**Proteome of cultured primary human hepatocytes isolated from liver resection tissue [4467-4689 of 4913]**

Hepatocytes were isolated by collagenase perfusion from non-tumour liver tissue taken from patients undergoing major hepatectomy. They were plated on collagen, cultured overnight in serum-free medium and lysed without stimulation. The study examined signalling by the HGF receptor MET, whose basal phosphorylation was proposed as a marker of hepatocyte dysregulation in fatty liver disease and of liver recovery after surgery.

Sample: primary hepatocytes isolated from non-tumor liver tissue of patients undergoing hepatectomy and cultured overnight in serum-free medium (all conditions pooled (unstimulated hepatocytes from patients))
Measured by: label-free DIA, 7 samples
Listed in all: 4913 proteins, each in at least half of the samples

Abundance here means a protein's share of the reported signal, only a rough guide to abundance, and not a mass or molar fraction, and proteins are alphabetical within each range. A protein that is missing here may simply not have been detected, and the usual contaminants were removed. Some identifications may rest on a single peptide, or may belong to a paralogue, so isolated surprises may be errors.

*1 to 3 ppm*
Gene	Name
ACOT2	Acyl-coenzyme A thioesterase 2, mitochondrial
ACTA1	Actin, alpha skeletal muscle
AGAP3	Arf-GAP with GTPase, ANK repeat and PH domain-containing protein 3
ANKLE2	Ankyrin repeat and LEM domain-containing protein 2
AQP1	Aquaporin-1
AQR	RNA helicase aquarius
ARHGEF1	Rho guanine nucleotide exchange factor 1
ARIH2	E3 ubiquitin-protein ligase ARIH2
ASCC3	Activating signal cointegrator 1 complex subunit 3
BLNK	B-cell linker protein
C1orf174	UPF0688 protein C1orf174
C1orf50	Uncharacterized protein C1orf50
C6orf47	Uncharacterized protein C6orf47
CARMIL3	Capping protein, Arp2/3 and myosin-I linker protein 3
CARNMT1	Carnosine N-methyltransferase
CCDC9	Coiled-coil domain-containing protein 9
CD74	HLA class II histocompatibility antigen gamma chain
CDK5RAP1	Mitochondrial tRNA methylthiotransferase CDK5RAP1
CDK9	Cyclin-dependent kinase 9
CEBPZ	CCAAT/enhancer-binding protein zeta
CERS4	Ceramide synthase 4
CETN2	Centrin-2
CFHR1	Complement factor H-related protein 1
CLASP1	CLIP-associating protein 1
CLEC3B	Tetranectin
CMTM8	CKLF-like MARVEL transmembrane domain-containing protein 8
CNOT10	CCR4-NOT transcription complex subunit 10
COPS7B	COP9 signalosome complex subunit 7b
CPSF2	Cleavage and polyadenylation specificity factor subunit 2
CSNK1D/CSNK1E	Casein kinase I isoform delta
CTCF	Transcriptional repressor CTCF
CWC22	Pre-mRNA-splicing factor CWC22 homolog
CYBB	NADPH oxidase 2
CYP1B1	Cytochrome P450 1B1
CYP39A1	24-hydroxycholesterol 7-alpha-hydroxylase
CYP3A7	Cytochrome P450 3A7
DCAF6	DDB1- and CUL4-associated factor 6
DCTPP1	dCTP pyrophosphatase 1
DDX20	Probable ATP-dependent RNA helicase DDX20
DDX50	ATP-dependent RNA helicase DDX50
DDX54	ATP-dependent RNA helicase DDX54
DICER1	Endoribonuclease Dicer
DNAJB9	DnaJ homolog subfamily B member 9
DNAJC12	DnaJ homolog subfamily C member 12
DOCK1	Dedicator of cytokinesis protein 1
EDEM2	ER degradation-enhancing alpha-mannosidase-like protein 2
EIF1B	Eukaryotic translation initiation factor 1b
ELOF1	Transcription elongation factor 1 homolog
ENTPD8	Ectonucleoside triphosphate diphosphohydrolase 8
EPB41L1	Band 4.1-like protein 1
ERICH5	Glutamate-rich protein 5
ETNPPL	Ethanolamine-phosphate phospho-lyase
EXOC1	Exocyst complex component 1
EXOC8	Exocyst complex component 8
FAM210B	Protein FAM210B, mitochondrial
FARP2	FERM, ARHGEF and pleckstrin domain-containing protein 2
FBXO2	F-box only protein 2
FIP1L1	Pre-mRNA 3'-end-processing factor FIP1
FOLR2	Folate receptor beta
FRK	Tyrosine-protein kinase FRK
GABPA	GA-binding protein alpha chain
GAN	Gigaxonin
GBA2	Non-lysosomal glucosylceramidase
GLIPR2	Golgi-associated plant pathogenesis-related protein 1
GLRX2	Glutaredoxin-2, mitochondrial
GNG5	Guanine nucleotide-binding protein G(I)/G(S)/G(O) subunit gamma-5
GOLGA1	Golgin subfamily A member 1
GPKOW	G-patch domain and KOW motifs-containing protein
GTF2F1	General transcription factor IIF subunit 1
GTF2F2	General transcription factor IIF subunit 2
HBG2	Hemoglobin subunit gamma-2
HMG20A	High mobility group protein 20A
HMGN1	Non-histone chromosomal protein HMG-14
HNRNPLL	Heterogeneous nuclear ribonucleoprotein L-like
HTRA1	Serine protease HTRA1
HYPK	Huntingtin-interacting protein K
IFI16	Gamma-interferon-inducible protein 16
IFIH1	Interferon-induced helicase C domain-containing protein 1
IGHG3	Immunoglobulin heavy constant gamma 3
INTS14	Integrator complex subunit 14
INTS5	Integrator complex subunit 5
ISYNA1	Inositol-3-phosphate synthase 1
ITGAM	Integrin alpha-M
KBTBD11	Kelch repeat and BTB domain-containing protein 11
KDM3B	Lysine-specific demethylase 3B
KIF13A	Kinesin-like protein KIF13A
KTI12	Protein KTI12 homolog
LAMB3	Laminin subunit beta-3
LEMD3	Inner nuclear membrane protein Man1
LEPR	Leptin receptor
LGALS9	Galectin-9
LXN	Latexin
MAD1L1	Mitotic spindle assembly checkpoint protein MAD1
MAEA	E3 ubiquitin-protein transferase MAEA
MAFF	Transcription factor MafF
MALSU1	Mitochondrial assembly of ribosomal large subunit protein 1
MAP1LC3B2/MAP1LC3B	Microtubule-associated protein 1 light chain 3 beta 2
MAPKAPK2	MAP kinase-activated protein kinase 2
MCM2	DNA replication licensing factor MCM2
MED4	Mediator of RNA polymerase II transcription subunit 4
MEST	Mesoderm-specific transcript homolog protein
MET	Hepatocyte growth factor receptor
Mgu	Uroporphyrinogen-III synthase
MIB1	E3 ubiquitin-protein ligase MIB1
MICAL2	[F-actin]-monooxygenase MICAL2
MINK1	Misshapen-like kinase 1
MLX	Max-like protein X
MMP24OS	Protein MMP24OS
MT1A	Metallothionein-1A
MTMR14	Phosphatidylinositol-3,5-bisphosphate 3-phosphatase MTMR14
MTMR9	Myotubularin-related protein 9
MYO5B	Unconventional myosin-Vb
MYOF	Myoferlin
NAA25	N-alpha-acetyltransferase 25, NatB auxiliary subunit
NAA30	N-alpha-acetyltransferase 30
NCBP3	Nuclear cap-binding protein subunit 3
NDUFAF6	NADH dehydrogenase (ubiquinone) complex I, assembly factor 6
NFXL1	NF-X1-type zinc finger protein NFXL1
NISCH	Nischarin
OSBPL2	Oxysterol-binding protein-related protein 2
PARP10	Protein mono-ADP-ribosyltransferase PARP10
PARVB	Beta-parvin
PCID2	PCI domain-containing protein 2
PDE3B	cGMP-inhibited 3',5'-cyclic phosphodiesterase 3B
PDP1	[Pyruvate dehydrogenase [acetyl-transferring]]-phosphatase 1, mitochondrial
PDPK1	3-phosphoinositide-dependent protein kinase 1
PIGO	GPI ethanolamine phosphate transferase 3, catalytic subunit
PIK3CA	Phosphatidylinositol 4,5-bisphosphate 3-kinase catalytic subunit alpha isoform
PIP4K2A	Phosphatidylinositol 5-phosphate 4-kinase type-2 alpha
PKN2	Serine/threonine-protein kinase N2
PKP4	Plakophilin-4
PLEKHA5	Pleckstrin homology domain-containing family A member 5
PNKP	Bifunctional polynucleotide phosphatase/kinase
PNPLA8	Calcium-independent phospholipase A2-gamma
POLR2D	DNA-directed RNA polymerase II subunit RPB4
POLR2I	DNA-directed RNA polymerase II subunit RPB9
PPP1R10	Serine/threonine-protein phosphatase 1 regulatory subunit 10
PPP1R18	Phostensin
PPP1R2	Protein phosphatase inhibitor 2
PPP2R5C	Serine/threonine-protein phosphatase 2A 56 kDa regulatory subunit gamma isoform
PPWD1	Peptidylprolyl isomerase domain and WD repeat-containing protein 1
PREPL	Prolyl endopeptidase-like
PRKCI	Protein kinase C iota type
PTRH1	Peptidyl-tRNA hydrolase
PUM3	Pumilio homolog 3
PWP2	Periodic tryptophan protein 2 homolog
QSOX2	Sulfhydryl oxidase 2
RAB15	Ras-related protein Rab-15
RABEP2	Rab GTPase-binding effector protein 2
RABGAP1	Rab GTPase-activating protein 1
RABGEF1	Rab5 GDP/GTP exchange factor
RAF1	RAF proto-oncogene serine/threonine-protein kinase
RALGPS2	Ras-specific guanine nucleotide-releasing factor RalGPS2
RANBP6	Ran-binding protein 6
RAVER1	Ribonucleoprotein PTB-binding 1
RBM19	Probable RNA-binding protein 19
RBM28	RNA-binding protein 28
RELCH	RAB11-binding protein RELCH
RETN	Resistin
RINT1	RAD50-interacting protein 1
RIOX2	Ribosomal oxygenase 2
RIPOR1	Rho family-interacting cell polarization regulator 1
RNF20	E3 ubiquitin-protein ligase BRE1A
RNF5	E3 ubiquitin-protein ligase RNF5
RPAP3	RNA polymerase II-associated protein 3
RPP14	Ribonuclease P protein subunit p14
RPS4Y1	Small ribosomal subunit protein eS4, Y isoform 1
RPUSD2	Pseudouridylate synthase RPUSD2
RRP1	Ribosomal RNA processing protein 1 homolog A
S100A12	Protein S100-A12
S100A14	Protein S100-A14
S100P	Protein S100-P
SELENOS	Selenoprotein S
SERPINA11	Serpin A11
SERPINA5	Plasma serine protease inhibitor
SGF29	SAGA-associated factor 29
SGSH	N-sulphoglucosamine sulphohydrolase
SHROOM1	Protein Shroom1
SLC16A7	Monocarboxylate transporter 2
SLC2A8	Solute carrier family 2, facilitated glucose transporter member 8
SLFN5	Schlafen family member 5
SMNDC1	Survival of motor neuron-related-splicing factor 30
SPECC1L	Cytospin-A
SPRYD7	SPRY domain-containing protein 7
SRCIN1	SRC kinase signaling inhibitor 1
STAG1	Cohesin subunit SA-1
SYTL4	Synaptotagmin-like protein 4
TACC1	Transforming acidic coiled-coil-containing protein 1
TBC1D22A	TBC1 domain family member 22A
TBC1D4	TBC1 domain family member 4
TCIRG1	V-type proton ATPase 116 kDa subunit a 3
TFIP11	Tuftelin-interacting protein 11
THOC6	THO complex subunit 6
TIA1	Cytotoxic granule associated RNA binding protein TIA1
TMEM161A	Transmembrane protein 161A
TNFAIP3	Tumor necrosis factor alpha-induced protein 3
TOE1	Target of EGR1 protein 1
TOP2B	DNA topoisomerase 2-beta
TRIM15	E3 ubiquitin-protein ligase TRIM15
TRIM22	E3 ubiquitin-protein ligase TRIM22
TRIM33	E3 ubiquitin-protein ligase TRIM33
TRIP12	E3 ubiquitin-protein ligase TRIP12
TSEN15	tRNA-splicing endonuclease subunit Sen15
TXNL4B	Thioredoxin-like protein 4B
UBE3C	Ubiquitin-protein ligase E3C
UPF3B	Regulator of nonsense transcripts 3B
VCPIP1	Deubiquitinating protein VCPIP1
VMA22	Vacuolar ATPase assembly protein VMA22
VPS26C	Vacuolar protein sorting-associated protein 26C
VPS37C	Vacuolar protein sorting-associated protein 37C
VPS50	Syndetin
VTI1A	Vesicle transport through interaction with t-SNAREs homolog 1A
WASH6P	WAS protein family homolog 6
WDR82	WD repeat-containing protein 82
WFS1	Wolframin
XPO5	Exportin-5
YIF1A	Protein YIF1A
YLPM1	YLP motif-containing protein 1
YTHDC2	3'-5' RNA helicase YTHDC2
ZC3H18	Zinc finger CCCH domain-containing protein 18
ZFAND1	AN1-type zinc finger protein 1
ZNF330	Zinc finger protein 330
ZNF598	E3 ubiquitin-protein ligase ZNF598